Proteome of dorsal mantle muscle in the striped pyjama squid Sepioloidea lineolata [1-212 of 1275]

Dorsal mantle muscle was dissected from the striped pyjama squid, a small benthic bottletail squid from southern Australia that releases large amounts of viscous slime when stressed. Proteins were identified against a transcriptome assembled from the same species, so many entries carry names taken from their closest known homologues, and some have no annotation at all.

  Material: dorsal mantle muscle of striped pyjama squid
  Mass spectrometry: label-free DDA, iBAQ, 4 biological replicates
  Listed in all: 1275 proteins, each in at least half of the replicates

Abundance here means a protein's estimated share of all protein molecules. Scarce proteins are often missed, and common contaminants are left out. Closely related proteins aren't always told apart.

| rank | id | description | share (%) | seen in |
| --- | --- | --- | --- | --- |
| 1 | m.49337 | Actin, adductor muscle | 15 | 4/4 |
| 2 | m.48832 | Arginine kinase | 6.6 | 4/4 |
| 3 | m.38678 | Myosin heavy chain, striated muscle | 5.5 | 4/4 |
| 4 | m.47340 | Myosin heavy chain, striated muscle | 5.1 | 4/4 |
| 5 | m.38353 | Myosin regulatory light chain LC-2, mantle muscle | 4.8 | 4/4 |
| 6 | m.42557 | Tropomyosin-2 | 4.7 | 4/4 |
| 7 | m.45451 | Myosin catalytic light chain LC-1, mantle muscle | 4.5 | 4/4 |
| 8 | m.35342 |  | 4 | 4/4 |
| 9 | m.46731 | Paramyosin | 1.9 | 4/4 |
| 10 | m.38654 | Myosin heavy chain, striated muscle | 1.7 | 4/4 |
| 11 | m.41859 | Transgelin | 1.6 | 4/4 |
| 12 | m.25938 | Tropomyosin-2 | 1.5 | 4/4 |
| 13 | m.30921 | Fructose-bisphosphate aldolase | 1.3 | 4/4 |
| 14 | m.29523 | Glyceraldehyde-3-phosphate dehydrogenase | 1.3 | 4/4 |
| 15 | m.41732 | Histone H2A | 1 | 4/4 |
| 16 | m.30291 | Histone H4 | 1 | 4/4 |
| 17 | m.17525 | Tropomyosin | 0.99 | 4/4 |
| 18 | m.45201 | Calponin homolog OV9M | 0.96 | 4/4 |
| 19 | m.46067 | Troponin T, skeletal muscle | 0.9 | 4/4 |
| 20 | m.36932 | Troponin C | 0.9 | 4/4 |
| 21 | m.30577 | Filamin-A | 0.79 | 4/4 |
| 22 | m.33996 | Calcium-transporting ATPase sarcoplasmic/endoplasmic reticulum type | 0.78 | 4/4 |
| 23 | m.45375 | Troponin I | 0.7 | 4/4 |
| 24 | m.24224 | CD109 antigen | 0.69 | 4/4 |
| 25 | m.46492 |  | 0.67 | 4/4 |
| 26 | m.25941 | Tropomyosin-2 | 0.67 | 4/4 |
| 27 | m.24902 | Enolase | 0.64 | 4/4 |
| 28 | m.41544 | Alpha-actinin, sarcomeric | 0.59 | 4/4 |
| 29 | m.27226 | Actin, cytoplasmic 1 | 0.56 | 4/4 |
| 30 | m.11902 | PDZ and LIM domain protein 1 | 0.56 | 4/4 |
| 31 | m.34797 | Histone H2B type 2-E | 0.56 | 4/4 |
| 32 | m.44033 | Calponin-1 | 0.5 | 4/4 |
| 33 | m.9645 | Transgelin-3 | 0.47 | 4/4 |
| 34 | m.31746 | Tubulin beta chain | 0.44 | 4/4 |
| 35 | m.48437 |  | 0.44 | 4/4 |
| 36 | m.48104 | Filamin-A | 0.44 | 4/4 |
| 37 | m.44979 | Retinol dehydrogenase 12 | 0.42 | 4/4 |
| 38 | m.8958 | Cartilage matrix protein | 0.41 | 4/4 |
| 39 | m.36074 | Opine dehydrogenase {ECO:0000303 | 0.41 | 4/4 |
| 40 | m.19234 | Triosephosphate isomerase B | 0.39 | 4/4 |
| 41 | m.16675 | 60 kDa neurofilament protein | 0.37 | 4/4 |
| 42 | m.23751 | Probable phosphoglycerate mutase | 0.34 | 4/4 |
| 43 | m.38648 | Serotransferrin | 0.33 | 4/4 |
| 44 | m.56333 | Paramyosin | 0.33 | 4/4 |
| 45 | m.25504 | Malate dehydrogenase, mitochondrial | 0.33 | 4/4 |
| 46 | m.9324 | Histone H3 | 0.33 | 4/4 |
| 47 | m.20246 | Calmodulin | 0.32 | 4/4 |
| 48 | m.14365 | Gastrotropin | 0.29 | 4/4 |
| 49 | m.16672 | ATP synthase subunit beta, mitochondrial | 0.28 | 4/4 |
| 50 | m.27935 | Glycogenin-1 | 0.27 | 4/4 |
| 51 | m.29631 |  | 0.27 | 4/4 |
| 52 | m.45249 |  | 0.26 | 4/4 |
| 53 | m.27152 | PDZ and LIM domain protein Zasp | 0.26 | 4/4 |
| 54 | m.45915 | Tubulin alpha-1A chain | 0.25 | 4/4 |
| 55 | m.27182 | 70 kDa neurofilament protein | 0.25 | 4/4 |
| 56 | m.44541 | Gelsolin-like protein 2 | 0.25 | 4/4 |
| 57 | m.46098 | ADP,ATP carrier protein | 0.23 | 4/4 |
| 58 | m.33884 | Glutathione S-transferase Mu 1 | 0.23 | 4/4 |
| 59 | m.46709 | SUMO-activating enzyme subunit 2 | 0.23 | 4/4 |
| 60 | m.27234 | Collagen alpha-4(VI) chain | 0.22 | 4/4 |
| 61 | m.47529 | Myophilin | 0.22 | 4/4 |
| 62 | m.30062 | Receptor expression-enhancing protein 5 | 0.22 | 4/4 |
| 63 | m.46421 | Angiopoietin-related protein 1 | 0.21 | 4/4 |
| 64 | m.19542 | Calmodulin | 0.21 | 4/4 |
| 65 | m.45955 |  | 0.21 | 4/4 |
| 66 | m.50409 | Galectin-6 | 0.2 | 4/4 |
| 67 | m.38693 | Myosin heavy chain, striated muscle | 0.19 | 4/4 |
| 68 | m.15335 | Calmodulin-2 | 0.19 | 4/4 |
| 69 | m.27238 | Collagen alpha-6(VI) chain | 0.19 | 4/4 |
| 70 | m.46423 | Angiopoietin-related protein 1 | 0.19 | 4/4 |
| 71 | m.61866 | 16 kDa calcium-binding protein | 0.18 | 4/4 |
| 72 | m.33457 | Voltage-dependent anion-selective channel protein 2 | 0.17 | 4/4 |
| 73 | m.23674 | Pyruvate kinase PKM | 0.17 | 4/4 |
| 74 | m.29158 | Glycogen phosphorylase, muscle form | 0.17 | 4/4 |
| 75 | m.50204 |  | 0.16 | 4/4 |
| 76 | m.38966 | Four and a half LIM domains protein 2 | 0.15 | 4/4 |
| 77 | m.41968 |  | 0.15 | 4/4 |
| 78 | m.48888 | Calmodulin | 0.15 | 4/4 |
| 79 | m.24700 | ATP synthase subunit alpha, mitochondrial | 0.14 | 4/4 |
| 80 | m.7049 | Aspartate aminotransferase, mitochondrial | 0.14 | 4/4 |
| 81 | m.41901 | Adenylate kinase isoenzyme 5 | 0.14 | 4/4 |
| 82 | m.35565 | Isocitrate dehydrogenase | 0.14 | 4/4 |
| 83 | m.29775 | Annexin A7 | 0.14 | 4/4 |
| 84 | m.17496 | Peptidase inhibitor 15 | 0.13 | 4/4 |
| 85 | m.12553 | Histone H1.0 | 0.13 | 4/4 |
| 86 | m.47266 | 70 kDa neurofilament protein | 0.13 | 4/4 |
| 87 | m.37589 | Peptidyl-prolyl cis-trans isomerase | 0.13 | 4/4 |
| 88 | m.45964 |  | 0.12 | 4/4 |
| 89 | m.56068 | Basement membrane-specific heparan sulfate proteoglycan core protein | 0.12 | 4/4 |
| 90 | m.47595 | Phosphoglycerate kinase 1 | 0.11 | 4/4 |
| 91 | m.6585 | Basement membrane-specific heparan sulfate proteoglycan core protein | 0.11 | 4/4 |
| 92 | m.37066 | Calpain-9 | 0.1 | 4/4 |
| 93 | m.61087 | Probable glutathione S-transferase | 0.1 | 4/4 |
| 94 | m.16875 | Tubulointerstitial nephritis antigen-like | 0.1 | 4/4 |
| 95 | m.15264 | Major egg antigen | 0.098 | 4/4 |
| 96 | m.9477 | Malate dehydrogenase, cytoplasmic | 0.098 | 4/4 |
| 97 | m.50644 | Protein hu-li tai shao | 0.098 | 4/4 |
| 98 | m.19894 | Citrate synthase, mitochondrial | 0.096 | 4/4 |
| 99 | m.36599 | Tropomodulin-1 | 0.096 | 4/4 |
| 100 | m.46419 | Angiopoietin-related protein 1 | 0.096 | 4/4 |
| 101 | m.44358 | Collagen alpha-1(XI) chain | 0.095 | 4/4 |
| 102 | m.10145 | Aspartate aminotransferase, cytoplasmic | 0.094 | 4/4 |
| 103 | m.50492 |  | 0.092 | 4/4 |
| 104 | m.13674 | Annexin A7 | 0.092 | 4/4 |
| 105 | m.49867 | Myosin catalytic light chain LC-1, mantle muscle | 0.091 | 4/4 |
| 106 | m.47680 | Spectrin beta chain | 0.09 | 4/4 |
| 107 | m.20029 | Glucose-6-phosphate isomerase {ECO:0000250 | 0.089 | 4/4 |
| 108 | m.42784 | Elongation factor 1-alpha | 0.088 | 4/4 |
| 109 | m.48793 | Twitchin {ECO:0000303 | 0.088 | 4/4 |
| 110 | m.12579 |  | 0.088 | 4/4 |
| 111 | m.9495 | Putative aminopeptidase W07G4.4 | 0.088 | 4/4 |
| 112 | m.45087 | Alpha-crystallin A chain | 0.086 | 4/4 |
| 113 | m.15336 | Calmodulin | 0.086 | 4/4 |
| 114 | m.43084 | Tubulin beta chain | 0.086 | 4/4 |
| 115 | m.36840 |  | 0.086 | 4/4 |
| 116 | m.47918 | Spectrin alpha chain | 0.086 | 4/4 |
| 117 | m.25471 | Aquaporin-4 | 0.085 | 4/4 |
| 118 | m.38982 | Titin homolog {ECO:0000303 | 0.085 | 4/4 |
| 119 | m.28766 | PDZ and LIM domain protein Zasp | 0.085 | 4/4 |
| 120 | m.54941 |  | 0.082 | 4/4 |
| 121 | m.34847 | Glyceraldehyde-3-phosphate dehydrogenase | 0.082 | 4/4 |
| 122 | m.42172 | Kyphoscoliosis peptidase | 0.081 | 4/4 |
| 123 | m.32567 | 14-3-3 protein epsilon | 0.079 | 4/4 |
| 124 | m.34063 | Inter-alpha-trypsin inhibitor heavy chain H5 | 0.078 | 4/4 |
| 125 | m.27871 | ATP-dependent 6-phosphofructokinase, platelet type {ECO:0000255 | 0.077 | 4/4 |
| 126 | m.25399 | Adenosine kinase | 0.076 | 4/4 |
| 127 | m.34604 | Collagen alpha-1(II) chain | 0.076 | 4/4 |
| 128 | m.36333 | Basement membrane-specific heparan sulfate proteoglycan core protein | 0.075 | 4/4 |
| 129 | m.39252 | Muscle LIM protein Mlp84B | 0.071 | 4/4 |
| 130 | m.16279 | PDZ and LIM domain protein 1 | 0.068 | 4/4 |
| 131 | m.29155 | Glycogen phosphorylase, brain form | 0.068 | 4/4 |
| 132 | m.3898 | Histidine triad nucleotide-binding protein 2, mitochondrial | 0.067 | 4/4 |
| 133 | m.41450 | Calpain-A | 0.067 | 4/4 |
| 134 | m.41398 | Major egg antigen | 0.067 | 4/4 |
| 135 | m.44076 | 70 kDa neurofilament protein | 0.067 | 4/4 |
| 136 | m.3302 | Basement membrane-specific heparan sulfate proteoglycan core protein | 0.067 | 4/4 |
| 137 | m.44487 | Band 4.1-like protein 3 | 0.066 | 4/4 |
| 138 | m.50208 |  | 0.066 | 4/4 |
| 139 | m.30113 | 14-3-3 protein zeta | 0.065 | 4/4 |
| 140 | m.24376 | Vesicle-associated membrane protein/synaptobrevin-binding protein | 0.065 | 4/4 |
| 141 | m.37575 | Heat shock cognate 71 kDa protein | 0.065 | 4/4 |
| 142 | m.25899 | Uncharacterized protein ZK1073.1 | 0.064 | 4/4 |
| 143 | m.29630 |  | 0.063 | 3/4 |
| 144 | m.20847 | ATP synthase subunit d, mitochondrial | 0.062 | 4/4 |
| 145 | m.25558 | Twitchin {ECO:0000303 | 0.062 | 4/4 |
| 146 | m.22027 | Phosphoglucomutase-1 | 0.06 | 4/4 |
| 147 | m.39921 |  | 0.06 | 4/4 |
| 148 | m.32253 | Titin | 0.058 | 4/4 |
| 149 | m.47349 | Myosin heavy chain, striated muscle | 0.058 | 4/4 |
| 150 | m.27854 | Universal stress protein A-like protein | 0.058 | 4/4 |
| 151 | m.39483 | Nucleoside diphosphate kinase {ECO:0000255 | 0.057 | 4/4 |
| 152 | m.1896 |  | 0.057 | 4/4 |
| 153 | m.37820 | Ferritin-1, chloroplastic | 0.057 | 4/4 |
| 154 | m.31208 | Collagen alpha-2(IV) chain | 0.056 | 4/4 |
| 155 | m.31806 | Neutral protease | 0.055 | 4/4 |
| 156 | m.40463 | Protein-glutamine gamma-glutamyltransferase K | 0.055 | 4/4 |
| 157 | m.20963 | Dihydropyrimidinase | 0.054 | 4/4 |
| 158 | m.50503 |  | 0.054 | 4/4 |
| 159 | m.39770 | Guanine nucleotide-binding protein subunit beta | 0.053 | 4/4 |
| 160 | m.62052 | ATP synthase F(0) complex subunit B1, mitochondrial | 0.053 | 4/4 |
| 161 | m.6460 | Calmodulin | 0.053 | 4/4 |
| 162 | m.20910 |  | 0.053 | 4/4 |
| 163 | m.27463 | Peroxiredoxin-6 | 0.052 | 4/4 |
| 164 | m.46909 | Apolipophorins | 0.052 | 4/4 |
| 165 | m.45368 | Troponin I | 0.052 | 4/4 |
| 166 | m.50479 | Thioredoxin-1 | 0.052 | 4/4 |
| 167 | m.49664 | Ankyrin-2 | 0.052 | 4/4 |
| 168 | m.46036 | Smoothelin-like protein 1 | 0.051 | 4/4 |
| 169 | m.19216 |  | 0.05 | 4/4 |
| 170 | m.57737 |  | 0.05 | 4/4 |
| 171 | m.21162 | Adenosine deaminase | 0.049 | 4/4 |
| 172 | m.39355 |  | 0.049 | 4/4 |
| 173 | m.45412 | PDZ and LIM domain protein Zasp | 0.048 | 4/4 |
| 174 | m.14182 | Cytochrome c oxidase subunit 5B, mitochondrial | 0.048 | 4/4 |
| 175 | m.36356 | Basement membrane-specific heparan sulfate proteoglycan core protein | 0.047 | 4/4 |
| 176 | m.45896 | Tubulin alpha-1D chain | 0.047 | 4/4 |
| 177 | m.24661 | Tropomyosin-2 | 0.046 | 4/4 |
| 178 | m.52902 | Collagen alpha-4(VI) chain | 0.046 | 4/4 |
| 179 | m.30550 | Protein NipSnap homolog 2 | 0.046 | 4/4 |
| 180 | m.23017 | Protein deglycase DJ-1 {ECO:0000303 | 0.045 | 4/4 |
| 181 | m.42695 | Lamin-B1 | 0.045 | 4/4 |
| 182 | m.28728 | Myosin-2 essential light chain | 0.045 | 4/4 |
| 183 | m.33630 | Poly(rC)-binding protein 3 | 0.044 | 4/4 |
| 184 | m.30460 | Retinol dehydrogenase 13 | 0.043 | 4/4 |
| 185 | m.35293 | Protein-glutamine gamma-glutamyltransferase K | 0.042 | 4/4 |
| 186 | m.29305 | Melanotransferrin | 0.042 | 4/4 |
| 187 | m.13187 | Thymidylate kinase | 0.041 | 4/4 |
| 188 | m.11547 |  | 0.041 | 4/4 |
| 189 | m.34200 | Gelsolin-like protein 2 | 0.04 | 4/4 |
| 190 | m.15942 | ATP synthase subunit O, mitochondrial | 0.04 | 4/4 |
| 191 | m.29866 | Putative uncharacterized oxidoreductase YDR541C | 0.04 | 4/4 |
| 192 | m.26881 | Peroxiredoxin-5, mitochondrial | 0.04 | 4/4 |
| 193 | m.31357 | Scavenger receptor cysteine-rich domain superfamily protein {ECO:0000312 | 0.04 | 4/4 |
| 194 | m.46154 | Succinyl-CoA ligase | 0.04 | 4/4 |
| 195 | m.51437 | Cofilin | 0.039 | 4/4 |
| 196 | m.23264 | Collagen alpha-1(XII) chain | 0.039 | 4/4 |
| 197 | m.37555 | Annexin A4 | 0.037 | 4/4 |
| 198 | m.12703 | ATP synthase-coupling factor 6, mitochondrial | 0.037 | 4/4 |
| 199 | m.28160 | Inter-alpha-trypsin inhibitor heavy chain H6 | 0.037 | 4/4 |
| 200 | m.18887 | Methylmalonic aciduria and homocystinuria type C protein | 0.037 | 4/4 |
| 201 | m.26100 | Inosine-uridine preferring nucleoside hydrolase | 0.036 | 4/4 |
| 202 | m.6566 | Eukaryotic translation initiation factor 3 subunit H {ECO:0000255 | 0.036 | 4/4 |
| 203 | m.22083 | 4-hydroxybutyrate coenzyme A transferase | 0.036 | 4/4 |
| 204 | m.49894 | Titin | 0.036 | 4/4 |
| 205 | m.18855 | Flotillin-2 | 0.035 | 4/4 |
| 206 | m.20725 | Plastin-2 | 0.035 | 4/4 |
| 207 | TRINITY_DN62254_c0_g1_i1_frame_4_orf_5 |  | 0.035 | 4/4 |
| 208 | m.24465 | Ras-related protein Rap-1b | 0.033 | 4/4 |
| 209 | m.1276 |  | 0.033 | 3/4 |
| 210 | m.24073 | Ubiquitin-conjugating enzyme E2 L3 | 0.033 | 4/4 |
| 211 | m.15448 | Profilin | 0.032 | 4/4 |
| 212 | m.5929 | Apolipoprotein B-100 | 0.032 | 3/4 |

The list is dominated by the contractile apparatus: actin, several myosin heavy chains, the mantle-type myosin light chains, tropomyosin, paramyosin and the troponins. Arginine kinase, the invertebrate phosphagen kinase, ranks near the top, and opine dehydrogenase appears alongside glycolytic enzymes, consistent with the anaerobic burst metabolism of cephalopod mantle muscle.